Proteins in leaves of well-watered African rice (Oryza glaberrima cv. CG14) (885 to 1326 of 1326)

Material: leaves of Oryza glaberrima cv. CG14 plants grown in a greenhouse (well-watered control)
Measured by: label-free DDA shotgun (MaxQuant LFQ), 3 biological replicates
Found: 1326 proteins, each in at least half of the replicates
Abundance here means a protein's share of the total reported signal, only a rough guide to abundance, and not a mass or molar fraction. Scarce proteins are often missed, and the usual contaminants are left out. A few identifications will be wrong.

Rank	Gene or accession	Description	Share (ppm)	Detected in
885	P0618H09.1	Os07g0674200 protein	57	3/3
886	OsI_20058	Uncharacterized protein	57	3/3
887	LOC_Os12g12580	NADP-dependent oxidoreductase P2, putative, expressed	57	3/3
888	A2X6K4	Uncharacterized protein	56	3/3
889	LOC_Os11g08300	Aldehyde dehydrogenase	56	3/3
890	OsJ_20447	3-oxoacyl-[acyl-carrier-protein] synthase	56	3/3
891	Q5KQJ2	Os05g0182100 protein	56	3/3
892	OsI_09417	60S ribosomal protein L23	56	3/3
893	Os05g0566500	Eukaryotic translation initiation factor 3 subunit D	55	3/3
894	P0690B02.26-1	Os01g0721900 protein	55	3/3
895	LOC_Os03g01750	Dual specificity protein phosphatase 4	55	2/3
896	LTPL1	Non-specific lipid transfer protein-like 1	55	3/3
897	A0A0E0FAB0	3'(2'),5'-bisphosphate nucleotidase	55	3/3
898	Os03g0655700	3-isopropylmalate dehydrogenase	55	3/3
899	Os05g0155601	Importin subunit alpha-1b	55	3/3
900	Os01g0665400	Ribokinase	55	3/3
901	Os07g0549700	Probable V-type proton ATPase subunit H	55	3/3
902	Os04g0444600	OSJNBa0027P08.4 protein	55	3/3
903	LOC127760869	Peroxidase	55	3/3
904	MDAR5	Monodehydroascorbate reductase 5, chlorplastic	54	2/3
905	B8BCK1	cDNA clone:001-041-E06, full insert sequence	54	3/3
906	OsJ_24560	TPM domain-containing protein	53	3/3
907	LS	6,7-dimethyl-8-ribityllumazine synthase	53	3/3
908	A0A0E0L6J3	Myb-like domain-containing protein	53	3/3
909	eIF-5A	Eukaryotic translation initiation factor 5A	53	3/3
910	LOC_Os11g43600	Os11g0657100 protein	53	3/3
911	LOC127754987	Probable bifunctional methylthioribulose-1-phosphate dehydratase/enolase-phosphatase E1	53	3/3
912	CEST	Protein CHLOROPLAST ENHANCING STRESS TOLERANCE, chloroplastic	53	3/3
913	Os12g0409000	Serine hydroxymethyltransferase	52	3/3
914	DVR	Divinyl chlorophyllide a 8-vinyl-reductase, chloroplastic	52	3/3
915	OSJNBa0017M13.16	Putative CBS domain containing protein	52	2/3
916	OSJNBb0015I11.25	Glutathione S-transferase	52	2/3
917	PDIL2-1	Protein disulfide isomerase-like 2-1	52	3/3
918	prx41	Peroxidase	52	3/3
919	OSJNBa0006A01.21	OSJNBa0006A01.21 protein	51	3/3
920	GSTF2	Probable glutathione S-transferase GSTF2	51	2/3
921	I1PD02	PDZ domain-containing protein	51	3/3
922	GATA	Glutamyl-tRNA(Gln) amidotransferase subunit A, chloroplastic/mitochondrial	51	3/3
923	rpl23	50S ribosomal protein L23, chloroplastic	51	2/3
924	Q9SDG5	Isocitrate dehydrogenase	51	2/3
925	I1NUJ3	ABC transporter B family member 26, chloroplastic	51	2/3
926	I1PZE0	Proteasome subunit beta	51	3/3
927	I1PYQ5	glycine--tRNA ligase	50	3/3
928	Os09g0249900	Ferredoxin-thioredoxin reductase catalytic chain, chloroplastic	50	2/3
929	DCD1	D-cysteine desulfhydrase 1, mitochondrial	50	3/3
930	Os08g0440100	Os08g0440100 protein	50	2/3
931	Os09g0294000	Aspartate kinase-homoserine dehydrogenase	49	3/3
932	Os01g0574600	Os01g0574600 protein	49	3/3
933	PNP1	Probable polyribonucleotide nucleotidyltransferase 1, chloroplastic	49	3/3
934	Os01g0894700	Os01g0894700 protein	49	2/3
935	OsJ_09000	Homoserine kinase	49	3/3
936	A0A0E0C4N9	NADP-dependent oxidoreductase domain-containing protein	49	2/3
937	Os01g0111100	Peptidyl-prolyl cis-trans isomerase	49	2/3
938	HEMB	Delta-aminolevulinic acid dehydratase, chloroplastic	49	2/3
939	Os03g0617900	Probable N-acetyl-gamma-glutamyl-phosphate reductase, chloroplastic	49	3/3
940	Os04g0448600	Gamma-glutamylcyclotransferase	49	3/3
941	A0A0E0FBT4	proline--tRNA ligase	48	3/3
942	Q941V2	Os01g0830000 protein	48	3/3
943	Os01g0143800	Os01g0143800 protein	48	3/3
944	PAG1	Proteasome subunit alpha type-3	48	3/3
945	LOC_Os12g44370	Expressed protein	48	3/3
946	LOC127760832	Cupin type-2 domain-containing protein	48	3/3
947	Os05g0429500	Os05g0429500 protein	48	3/3
948	GBP	Uncharacterized protein	48	3/3
949	I1P6R1	Uncharacterized protein	47	3/3
950	A2YYH2	Polyadenylate-binding protein	47	3/3
951	YCHF1	Obg-like ATPase 1	47	3/3
952	A0MLU6	Eukaryotic translation initiation factor 3 subunit E	47	2/3
953	Os04g0650000	Oryzain alpha chain	47	2/3
954	Os06g0598900	Os06g0598900 protein	47	3/3
955	Os04g0629500	Thioredoxin-like protein CXXS1	47	2/3
956	Os02g0788400	Eukaryotic translation initiation factor 3 subunit G	47	3/3
957	Os01g0372700	Os01g0372700 protein	47	3/3
958	Os07g0490400	Peptidylprolyl isomerase	47	3/3
959	rps11	Small ribosomal subunit protein uS11c	47	3/3
960	OsI_12551	Subtilisin-like protease	47	3/3
961	eIF2	Eukaryotic translation initiation factor 2 alpha	46	2/3
962	LOC_Os03g28160	Jacalin-like lectin domain containing protein, expressed	46	3/3
963	Q10KY5	Protein groES	46	2/3
964	Os03g0255100	Beta-galactosidase 6	46	3/3
965	LOC_Os11g18730	Beta-D-xylosidase	46	2/3
966	Os12g0533700	phenylalanine--tRNA ligase	46	3/3
967	Q6Z2U3	Os02g0744000 protein	46	2/3
968	I1PSI6	AIG1-type G domain-containing protein	46	3/3
969	SPS1	Probable sucrose-phosphate synthase 1	45	3/3
970	OsI_18555	Dihydrolipoyl dehydrogenase	45	2/3
971	I1Q485	D-3-phosphoglycerate dehydrogenase	45	3/3
972	Os05g0104800	Eukaryotic translation initiation factor 3 subunit F	45	3/3
973	NMCP1A	Nuclear matrix constituent protein 1a	45	2/3
974	OsJ_35790	cysteine desulfurase	45	3/3
975	APX6/APX5	Probable L-ascorbate peroxidase 6, chloroplastic/mitochondrial	45	3/3
976	LOC_Os12g35580	Os12g0541000 protein	45	3/3
977	Os01g0916600	Os01g0916600 protein	45	2/3
978	NIA1	Nitrate reductase [NADH] 1	45	3/3
979	Os02g0762100	4-hydroxy-4-methyl-2-oxoglutarate aldolase	44	2/3
980	Os01g0238600	Os01g0238600 protein	44	2/3
981	Os01g0523401	Os01g0523401 protein	44	3/3
982	G8JBC3	Peroxiredoxin	44	3/3
983	A0A0E0L7E8	3-phosphoshikimate 1-carboxyvinyltransferase	44	3/3
984	PMM	Phosphomannomutase	44	3/3
985	Os09g0465600	Glucose-6-phosphate isomerase	44	3/3
986	OsJ_20118	DUF1995 domain-containing protein	44	3/3
987	OsJ_28324	Carbohydrate kinase PfkB domain-containing protein	44	3/3
988	Os08g0562600	Os08g0562600 protein	44	3/3
989	ALDH1a	Cytosolic aldehyde dehydrogenase	44	3/3
990	SDH1	Succinate dehydrogenase [ubiquinone] flavoprotein subunit, mitochondrial	43	3/3
991	Os08g0139200	NAD(P)H dehydrogenase (quinone)	43	3/3
992	OsI_05919	Translation factor GUF1 homolog, chloroplastic	43	3/3
993	SPDSYN1	Spermidine synthase 1	42	2/3
994	Os05g0558400	Branched-chain-amino-acid aminotransferase	42	3/3
995	OsJ_26776	Peptidyl-prolyl cis-trans isomerase	42	3/3
996	OsJ_20295	galactinol--sucrose galactosyltransferase	42	3/3
997	A2Z445	Uncharacterized protein	42	3/3
998	LOC_Os12g37910	GDSL-like Lipase/Acylhydrolase family protein, expressed	42	3/3
999	VTE1	Probable tocopherol cyclase, chloroplastic	42	3/3
1000	Os01g0290000	Os01g0290000 protein	42	3/3
1001	Q6YUV4	Os02g0189000 protein	42	3/3
1002	A0A0E0K0S0	threonine--tRNA ligase	41	3/3
1003	LOC_Os03g03470	Expressed protein	41	3/3
1004	OsI_09161	Uncharacterized protein	41	3/3
1005	NAP1;1	Nucleosome assembly protein 1;1	41	2/3
1006	LOC_Os12g37650	Expressed protein	41	3/3
1007	OgGSTZ2	Glutathione S-transferase zeta	41	3/3
1008	OsJ_36694	adenine phosphoribosyltransferase	41	3/3
1009	BGLU27	Beta-glucosidase 27	41	2/3
1010	nad7	NADH dehydrogenase subunit 7	41	3/3
1011	OsJ_12161	Uncharacterized protein	40	2/3
1012	Q5ZBN0	Os01g0607900 protein	40	3/3
1013	MFP	Peroxisomal fatty acid beta-oxidation multifunctional protein	40	3/3
1014	Os03g0606200	Os03g0606200 protein	40	3/3
1015	A0A0E0K2Y7	STI1 domain-containing protein	39	3/3
1016	A0A0E0JRZ9	phosphoribosylformylglycinamidine synthase	39	3/3
1017	CARA	Carbamoyl phosphate synthase small chain, chloroplastic	39	2/3
1018	I1PSU0	Sugar phosphate transporter domain-containing protein	39	2/3
1019	g6pdh	Glucose-6-phosphate 1-dehydrogenase	39	3/3
1020	A0A0E0KLU9	RuBisCO large subunit-binding protein subunit alpha	39	3/3
1021	Os01g0552300	Probable protein phosphatase 2C 5	39	3/3
1022	Os09g0252100	Os09g0252100 protein	39	3/3
1023	Os05g0268500	Carboxypeptidase	39	3/3
1024	OsI_15553	Uncharacterized protein	38	3/3
1025	Os05g0549100	Os05g0549100 protein	38	3/3
1026	PAF1	Proteasome subunit alpha type-1	38	3/3
1027	I1P549	RING-type domain-containing protein	38	3/3
1028	RPS20	Small ribosomal subunit protein uS10	38	2/3
1029	I1NZG6	Uncharacterized protein	38	3/3
1030	Os04g0683700	OSJNBa0088H09.2 protein	38	3/3
1031	Os02g0508000	Os02g0508000 protein	38	3/3
1032	RPN10	26S proteasome non-ATPase regulatory subunit 4 homolog	38	3/3
1033	OsI_39285	carotenoid 9,10-dioxygenase	38	2/3
1034	A0A0E0LHH7	proline--tRNA ligase	38	3/3
1035	OsI_021120/OsI_021067	Proteasome subunit alpha type-4-1	38	2/3
1036	Os08g0225000	Os08g0225000 protein	38	3/3
1037	Os08g0478200	ATP synthase subunit d, mitochondrial	38	2/3
1038	LOC_Os03g04240	Glutathione S-transferase GSTF15	38	2/3
1039	Os03g0733400/Os05g0239150	Zinc finger BED domain-containing protein RICESLEEPER 2	37	3/3
1040	MDAR2	Monodehydroascorbate reductase 2, peroxisomal	37	3/3
1041	OsJ_14202	OSJNBa0079M09.8 protein	37	3/3
1042	OsRPN12	26S proteasome regulatory particle non-ATPase subunit12	37	3/3
1043	OSL2	Gamma-aminobutyrate transaminase 1, mitochondrial	37	3/3
1044	Os07g0150200	40S ribosomal protein S12	37	3/3
1045	Os03g0101600	Os03g0101600 protein	37	3/3
1046	P0264G11.15-1	Cell division inhibitor-like	36	2/3
1047	OSJNBa0029P16.14	V-type proton ATPase subunit a	36	3/3
1048	GF14A	14-3-3-like protein GF14-A	36	2/3
1049	A0A0D3FCT4	Nascent polypeptide-associated complex subunit beta	36	3/3
1050	LOC_Os12g32240	Eukaryotic translation initiation factor 5A	36	3/3
1051	orp1	Tryptophan synthase	36	3/3
1052	I1QAV7	C2 domain-containing protein	36	3/3
1053	Os05g0555300	Os05g0555300 protein	36	2/3
1054	LOC_Os03g20300	Glucose-6-phosphate 1-dehydrogenase	36	3/3
1055	Os09g0509200	Pyruvate dehydrogenase E1 component subunit beta-2, mitochondrial	35	2/3
1056	OsJ_24645	Prokaryotic-type class I peptide chain release factors domain-containing protein	35	3/3
1057	a2	Plasma membrane ATPase	35	2/3
1058	TPR3	Protein TPR3	35	3/3
1059	OsJ_29351	AB hydrolase-1 domain-containing protein	35	3/3
1060	Os05g0400400	Os05g0400400 protein	35	3/3
1061	Os03g0823200	Os03g0823100 protein	34	3/3
1062	OsI_00594	DNA/RNA-binding protein Alba-like domain-containing protein	34	2/3
1063	LOC_Os03g50080	Peptidylprolyl isomerase	34	2/3
1064	OsI_20631	Ras-related protein Rab7	34	2/3
1065	OsI_36331	Rubredoxin-like domain-containing protein	34	2/3
1066	Os07g0553700	Mitochondrial pyruvate carrier	34	3/3
1067	I1PHK5	Sigma 54 modulation/S30EA ribosomal protein C-terminal domain-containing protein	34	2/3
1068	I1PEX8	14-3-3 domain-containing protein	34	2/3
1069	OSJNBa0010D22.28	Inositol-1-monophosphatase	34	3/3
1070	Os03g0162200	Probable histone H2A variant 1	34	2/3
1071	OsI_03844	glycerophosphodiester phosphodiesterase	34	3/3
1072	Os04g0282400	Flowering-promoting factor 1-like protein 4	34	2/3
1073	Os01g0138900	Dipeptide epimerase	33	3/3
1074	B8BHU8	Uncharacterized protein	33	2/3
1075	OsI_08509	aspartate--tRNA ligase	33	2/3
1076	Os07g0694000	Phosphoinositide phospholipase C	33	3/3
1077	Os01g0283100	Os01g0283100 protein	33	2/3
1078	OJ1457_D07.102	ATP synthase subunit delta', mitochondrial	33	3/3
1079	SPP2	Sucrose-phosphatase 2	33	3/3
1080	LOC_Os10g42870	POT family protein, expressed	33	3/3
1081	Os06g0499900	Acetyltransferase component of pyruvate dehydrogenase complex	32	3/3
1082	Q7XIX1	Peroxidase	32	2/3
1083	OSIGBa0102D10.5	OSIGBa0102D10.5 protein	32	3/3
1084	LOC_Os10g30580	Cell division cycle protein 48, putative, expressed	31	2/3
1085	LOC_Os12g38150	Os12g0569300 protein	31	3/3
1086	Os06g0476200	Os06g0476200 protein	31	2/3
1087	P0616D06.101	Os07g0613200 protein	31	3/3
1088	Os04g0499300	Eukaryotic translation initiation factor isoform 4G-1	31	3/3
1089	Os06g0112200	Mta/sah nucleosidase	31	3/3
1090	MSBP1	Membrane steroid-binding protein 1	31	2/3
1091	LOC_Os03g19890	ETC complex I subunit conserved region family protein, expressed	31	3/3
1092	TUBA1	Tubulin alpha-1 chain	31	3/3
1093	rps16	Small ribosomal subunit protein bS16c	31	3/3
1094	Os08g0434300	Malate dehydrogenase	31	3/3
1095	B9FH15	Uncharacterized protein	31	2/3
1096	Os06g0133900	3-phosphoshikimate 1-carboxyvinyltransferase	30	3/3
1097	A0A0E0KPM0	VDE lipocalin domain-containing protein	30	2/3
1098	Os08g0158500	Os08g0158500 protein	30	3/3
1099	OsJ_24005	Clu domain-containing protein	30	3/3
1100	OSJNBa0004G03.4	glycerophosphodiester phosphodiesterase	30	3/3
1101	OsJ_20552	Uncharacterized protein	30	3/3
1102	OsI_02861	Uncharacterized protein	30	3/3
1103	OsJ_36173	J domain-containing protein	30	2/3
1104	B1099D03.28	phosphoribosylformylglycinamidine synthase	30	2/3
1105	PIP1-3	Aquaporin PIP 1-3	30	2/3
1106	Os08g0338700	GrpE protein homolog	29	3/3
1107	rpl32	Large ribosomal subunit protein bL32c	29	3/3
1108	OsRPN11	26S proteasome regulatory particle non-ATPase subunit11	29	3/3
1109	P0524G08.134	Os07g0642900 protein	29	2/3
1110	DAHPS2	Phospho-2-dehydro-3-deoxyheptonate aldolase 2, chloroplastic	29	2/3
1111	Os01g0528800	Os01g0528800 protein	29	3/3
1112	CHS1	Chalcone synthase 1	29	3/3
1113	OsJ_36559	Uncharacterized protein	29	2/3
1114	OsJ_12383	TOG domain-containing protein	29	3/3
1115	Os09g0402100	DNA binding protein PF1	29	2/3
1116	OsI_05707	DUF1995 domain-containing protein	29	2/3
1117	OSJNBb0015I02.18	Putative iron-sulfur cluster-binding protein	28	3/3
1118	MCCA	Methylcrotonoyl-CoA carboxylase subunit alpha, mitochondrial	28	3/3
1119	OZS	Ozone-responsive stress related protein	28	2/3
1120	P0402A09.25	Translocon-associated protein subunit beta	28	3/3
1121	OsRPN8	26S proteasome regulatory particle non-ATPase subunit8	28	3/3
1122	OSJNBa0014O06.18	Putative methionyl-tRNA synthetase	28	3/3
1123	PDS	15-cis-phytoene desaturase, chloroplastic/chromoplastic	28	3/3
1124	OsJ_08612	20 kDa chaperonin, chloroplastic	28	2/3
1125	A0A0E0JNF7	Malic enzyme	28	3/3
1126	Os03g0134300	ATP phosphoribosyltransferase, chloroplastic	28	2/3
1127	I1NSF2	Peptidase C14 caspase domain-containing protein	27	3/3
1128	Os08g0464000	Os08g0464000 protein	27	2/3
1129	Os05g0553700	Os05g0553700 protein	27	2/3
1130	I1P818	alanine--glyoxylate transaminase	27	3/3
1131	H0211A12.16	H0211A12.16 protein	27	2/3
1132	Os02g0639900	Thioredoxin M1, chloroplastic	27	3/3
1133	LOC_Os03g17010	RNA and export factor-binding protein, putative, expressed	27	3/3
1134	PFP-ALPHA	Pyrophosphate--fructose 6-phosphate 1-phosphotransferase subunit alpha	27	3/3
1135	I1PLV4	Glutathione hydrolase	27	3/3
1136	B9F2H4	Protein TIC 20	27	2/3
1137	OSJNBa0032E21.14	Putative oligopeptide transporter protein	27	2/3
1138	Q2R678	Expressed protein	27	2/3
1139	A2WSL1	RRM domain-containing protein	26	3/3
1140	OJ1457_D07.114	GTP-binding protein Rab6	26	2/3
1141	VTE4	Probable tocopherol O-methyltransferase, chloroplastic	26	2/3
1142	Os06g0332800	Os06g0332800 protein	26	2/3
1143	AMT1-1	Ammonium transporter 1 member 1	26	3/3
1144	OsJ_21631	Aspartate aminotransferase	26	2/3
1145	OsI_21161	Water stress and hypersensitive response domain-containing protein	26	3/3
1146	petA	Cytochrome f	26	3/3
1147	LOC_Os03g45720	Glyoxalase family protein, expressed	26	2/3
1148	LOC_Os12g01520	Ubiquitin-activating enzyme E1 2, putative, expressed	26	3/3
1149	RIC1	Ras-related protein RIC1	26	3/3
1150	Os09g0315700	phosphoenolpyruvate carboxylase	26	3/3
1151	OsJ_20585	demethylphylloquinone reductase	26	2/3
1152	LOC_Os11g11000	ABC1 family protein, expressed	26	3/3
1153	OSJNBa0027J18.5	Expressed protein	26	2/3
1154	I1R5I0	Uncharacterized protein	25	3/3
1155	B8ABN9	Uncharacterized protein	25	3/3
1156	HDAC10	Histone deacetylase 10, chloroplastic	25	3/3
1157	Os05g0105000	Methionine S-methyltransferase	25	3/3
1158	B8BLU8	non-reducing end alpha-L-arabinofuranosidase	25	2/3
1159	OsI_10521	PCI domain-containing protein	25	2/3
1160	I1R730	UspA domain-containing protein	25	3/3
1161	B1377B10.13	Glutamate decarboxylase	25	2/3
1162	GLB	Nitrogen regulatory protein P-II homolog	25	3/3
1163	Q6EUF8	Citrate synthase	25	2/3
1164	P0654B04.7-2	Putative chloroplast nucleoid DNA-binding protein cnd41	25	2/3
1165	OsI_15137	Tr-type G domain-containing protein	25	2/3
1166	OsJ_23932	D-ribulose kinase	25	2/3
1167	U2AF35B/U2AF35A	Splicing factor U2af small subunit B	25	3/3
1168	DAPB1	Probable 4-hydroxy-tetrahydrodipicolinate reductase 1, chloroplastic	25	3/3
1169	OJ991214_12.17	OJ991214_12.17 protein	24	2/3
1170	Os02g0677600	Os02g0677600 protein	24	3/3
1171	prx122	Peroxidase	24	2/3
1172	Os05g0163000	Os05g0163000 protein	24	2/3
1173	OsJ_35000	Chalcone-flavonone isomerase family protein	24	3/3
1174	OsI_11221	4-coumarate--CoA ligase	24	2/3
1175	Os01g0710700	Phospholipase A1-II 5	24	3/3
1176	OsJ_02582	Uncharacterized protein	24	2/3
1177	Os09g0442300	Oryzain gamma chain	23	2/3
1178	Os06g0538000	T-complex protein 1 subunit gamma	23	3/3
1179	OSIGBa0132E09-OSIGBa0108L24.4	OSIGBa0132E09-OSIGBa0108L24.4 protein	23	3/3
1180	nad1	NADH-ubiquinone oxidoreductase chain 1	23	3/3
1181	OsI_00064	Uncharacterized protein	23	3/3
1182	Os03g0767500	Thioredoxin-like protein HCF164, chloroplastic	23	2/3
1183	OsJ_26793	threonine--tRNA ligase	23	2/3
1184	GWD3	Phosphoglucan, water dikinase, chloroplastic	23	3/3
1185	OsI_26976	Chloroplast 29 kDa ribonucleoprotein	22	3/3
1186	RACK1B	Small ribosomal subunit protein RACK1y	22	3/3
1187	H2KWY2	3-hydroxyisobutyryl-CoA hydrolase	22	3/3
1188	Os08g0422000	Os08g0422000 protein	22	3/3
1189	AOC	Allene oxide cyclase, chloroplastic	22	3/3
1190	OEP21	Outer envelope pore protein 21, chloroplastic	22	3/3
1191	OsASL1	Argininosuccinate lyase	22	2/3
1192	Os02g0100300	Os02g0100300 protein	22	2/3
1193	I1Q0Y3	Uncharacterized protein	22	2/3
1194	SSII-2	Soluble starch synthase 2-2, chloroplastic/amyloplastic	22	3/3
1195	A0A0P0W2V6	Os03g0729100 protein	21	3/3
1196	Os11g0174000	Coatomer subunit beta-1	21	2/3
1197	I1NWU8	ER membrane protein complex subunit 2	21	3/3
1198	Os08g0110800	Os08g0110800 protein	21	2/3
1199	Os01g0871300	Os01g0871300 protein	21	3/3
1200	CPK1	Calcium-dependent protein kinase 1	21	2/3
1201	PAP3	Probable plastid-lipid-associated protein 3, chloroplastic	21	3/3
1202	EGY1	Probable zinc metalloprotease EGY1, chloroplastic	21	2/3
1203	OJ1214_E03.5	Putative dynamin	21	3/3
1204	SECY	Preprotein translocase subunit SECY, chloroplastic	21	2/3
1205	I1R6K8	RRM domain-containing protein	21	2/3
1206	LOC_Os10g07210	Hsp20/alpha crystallin family protein, expressed	21	2/3
1207	Q7XS47	Os04g0607000 protein	21	3/3
1208	OsI_38782	Importin subunit beta-1/Transportin-1-like TPR repeats domain-containing protein	20	2/3
1209	FPPS1	Farnesyl diphosphate synthase	20	3/3
1210	Os12g0283800	Os12g0283800 protein	20	3/3
1211	B8AAS8	Protein ROOT HAIR DEFECTIVE 3 homolog	20	2/3
1212	Os06g0118700	Os06g0118700 protein	20	2/3
1213	Os08g0548900	Proteasome subunit alpha type-7-A	20	2/3
1214	BP-73	SAP-like protein BP-73	20	2/3
1215	A0A0E0LNL5	4-alpha-glucanotransferase	20	3/3
1216	Os04g0527800	Os04g0527800 protein	20	2/3
1217	Q2QWU7	Dihydrolipoamide acetyltransferase component of pyruvate dehydrogenase complex	20	2/3
1218	CML7	Probable calcium-binding protein CML7	20	2/3
1219	Os12g0616900	Pyruvate dehydrogenase E1 component subunit beta-3, chloroplastic	20	3/3
1220	A0A0E0JH98	Protoporphyrinogen oxidase	20	3/3
1221	Impb2	Importin beta-like protein	20	3/3
1222	Os04g0565400	Glycosyltransferase	20	3/3
1223	LOC_Os10g34180	Nascent polypeptide-associated complex subunit beta	20	3/3
1224	Os02g0556800	Os02g0556800 protein	19	2/3
1225	I1QMI4	Fe-S metabolism associated domain-containing protein	19	3/3
1226	OJ1562_B11.122	Os07g0575100 protein	19	2/3
1227	Os03g0586800	Lysine--tRNA ligase	19	2/3
1228	PEX11-4	Peroxisomal membrane protein 11-4	19	3/3
1229	A0A0E0JH87	Peptidyl-prolyl cis-trans isomerase	19	2/3
1230	OsI_11099	Rhodanese domain-containing protein	18	3/3
1231	RIC2	Ras-related protein RIC2	18	2/3
1232	Q69RG8	Os07g0464600 protein	18	3/3
1233	OsI_24243	T-complex protein 1 subunit eta	18	3/3
1234	OsI_25135	Uncharacterized protein	18	2/3
1235	A0A0E0F1V6	Chalcone-flavonone isomerase family protein	18	2/3
1236	OSJNBb0018J12.16	4-hydroxy-tetrahydrodipicolinate synthase	18	3/3
1237	Os07g0657200	Os07g0657200 protein	18	2/3
1238	Os01g0958100	Os01g0958100 protein	18	3/3
1239	Q6ZFE5	Os08g0483200 protein	18	3/3
1240	MTK1/MTK2	Methylthioribose kinase 1	18	3/3
1241	Os05g0301700	Os05g0301700 protein	18	2/3
1242	LOC_Os12g05050	Os12g0145100 protein	18	2/3
1243	Q6ERL4	cysteine desulfurase	18	2/3
1244	Os05g0147400	Chaperonin protein	18	2/3
1245	OsI_17264	V-type proton ATPase subunit G	18	2/3
1246	Os01g0172800	Os01g0172800 protein	17	2/3
1247	A0A0E0KNB7	Uncharacterized protein	17	3/3
1248	OsJ_26868	FAS1 domain-containing protein	17	2/3
1249	FLO7	2-oxoadipate dioxygenase/decarboxylase, chloroplastic/amyloplastic	17	2/3
1250	Os06g0143900/Os02g0209000/Os02g0209100	Coatomer subunit beta'-1	17	3/3
1251	Os01g0924900	Os01g0924900 protein	17	2/3
1252	Os01g0255000	Os01g0255000 protein	17	2/3
1253	LOC_Os03g64400	Expressed protein	17	2/3
1254	Os09g0509000	Os09g0509000 protein	17	3/3
1255	OSJNBa0090O10.7	Heat shock 70 KD protein, mitochondrial	17	2/3
1256	TPP2	Tripeptidyl-peptidase 2	17	2/3
1257	Os09g0394900	Annexin	17	3/3
1258	LOC_Os03g42220	Os03g0619400 protein	17	3/3
1259	Os02g0804500	Os02g0804500 protein	16	2/3
1260	A2XLW7	DUF3700 domain-containing protein	16	2/3
1261	P0039H02.102-1	cDNA clone:001-026-G04, full insert sequence	16	2/3
1262	LOC_Os12g29760	Oxidoreductase, aldo/keto reductase family protein, expressed	16	2/3
1263	A0A0D3GIS9	NAD-dependent epimerase/dehydratase domain-containing protein	16	3/3
1264	P0428D12.115	Putative valyl-tRNA synthetase	15	2/3
1265	Q6L4R8	Eukaryotic translation initiation factor 5B	15	2/3
1266	OJ1124_G07.11	Sucrase-like protein	15	2/3
1267	I1PGG8	CCT-theta	14	2/3
1268	OsJ_12584	Strictosidine synthase conserved region domain-containing protein	14	2/3
1269	OSJNBb0031B09.22	lycopene beta-cyclase	14	2/3
1270	Os03g0610650	Serpin-ZXA	14	2/3
1271	Os02g0557700	Os02g0557700 protein	14	2/3
1272	Os12g0225200	Os12g0225200 protein	14	2/3
1273	Os10g0509200	Os10g0509200 protein	14	3/3
1274	Os01g0974000	ABC-type transport system-like	14	3/3
1275	P0784G04.3	Os01g0367100 protein	14	2/3
1276	Os06g0712200	Os06g0712200 protein	13	2/3
1277	Os02g0764500	Chlorophyll a-b binding protein, chloroplastic	13	2/3
1278	Os05g0135800	Protein kinase	13	2/3
1279	I1PLX2	PDZ domain-containing protein	13	2/3
1280	A0A0E0JJ03	Uncharacterized protein	13	2/3
1281	A0A0E0LPM5	Stress-related protein	13	2/3
1282	EGY3	Probable zinc metalloprotease EGY3, chloroplastic	13	2/3
1283	Os01g0753100	Enoyl reductase (ER) domain-containing protein	12	3/3
1284	Os04g0376500	Eukaryotic translation initiation factor 3 subunit H	12	2/3
1285	OSJNBa0028F23.7	Mitochondrial Rho GTPase	12	2/3
1286	OSJNBb0073N24.24	Malic enzyme	12	3/3
1287	prx27	Peroxidase	11	2/3
1288	Os07g0626800	Os07g0626800 protein	11	2/3
1289	Os07g0150100	Os07g0150100 protein	11	2/3
1290	A0A0E0DPX9	Protein kinase domain-containing protein	11	2/3
1291	B8AJQ5	NAD(P)-binding domain-containing protein	11	2/3
1292	Os01g0120500	Os01g0120500 protein	11	2/3
1293	LOC_Os12g01260	Protein transport protein Sec61 subunit beta	9.9	2/3
1294	ndhK	NAD(P)H-quinone oxidoreductase subunit K, chloroplastic	9.6	2/3
1295	PDF1A	Peptide deformylase 1A, chloroplastic	9.3	2/3
1296	Os06g0665100	Dreg-2 like protein	9.2	2/3
1297	Os07g0555200	Eukaryotic translation initiation factor 4G	9	2/3
1298	OSJNBa0095N06.18	Protein DETOXIFICATION	9	2/3
1299	KIN14L	Kinesin-like protein KIN-14L	8.9	3/3
1300	LOC_Os10g38730	Glutathione S-transferase GSTU6, putative, expressed	8.9	3/3
1301	P0505A04.10-1	tryptophan synthase	8.8	2/3
1302	CBP1	Serine carboxypeptidase 1	8.5	2/3
1303	I1NL45	Uncharacterized protein	8.4	2/3
1304	Os12g0608600	Sulfurtransferase	8.4	2/3
1305	P0038F10.103	Monooxygenase 2	8.4	2/3
1306	Os12g0429200	Beta-galactosidase 15	8.3	3/3
1307	Os09g0571400	Peptidyl-prolyl cis-trans isomerase	8	2/3
1308	OJ1066_B03.121-1	Os08g0154300 protein	7.9	2/3
1309	LOC_Os03g63430	Os03g0851300 protein	7.9	2/3
1310	OsJ_11409	ABC transporter domain-containing protein	7.7	2/3
1311	B9ET62	Os01g0764900 protein	7.5	2/3
1312	OsRP	cDNA clone:006-212-H08, full insert sequence	7.4	2/3
1313	MPK2	Mitogen-activated protein kinase 2	7.3	2/3
1314	AGPS1	Glucose-1-phosphate adenylyltransferase small subunit 1, chloroplastic/amyloplastic	7.3	2/3
1315	P0666G10.103	Os08g0538600 protein	7.2	2/3
1316	Q84LG6	Eukaryotic translation initiation factor 3 subunit C	7.1	2/3
1317	Os05g0361900	Os05g0361900 protein	7	2/3
1318	OsI_00313	PB1 domain-containing protein	7	2/3
1319	I1PQ83	Clu domain-containing protein	6.1	2/3
1320	OsI_19780	Annexin	5.7	2/3
1321	OsJ_09181	Riboflavin biosynthesis protein PYRD, chloroplastic	5.1	2/3
1322	P5CS1	Delta-1-pyrroline-5-carboxylate synthase 1	4.9	2/3
1323	P0703B01.21-1	Os02g0575500 protein	3.4	2/3
1324	Os05g0438800	Actin	3.3	2/3
1325	Q10PD0	Purple acid phosphatase	2.9	2/3
1326	I1Q353	L-ascorbate oxidase	2.9	2/3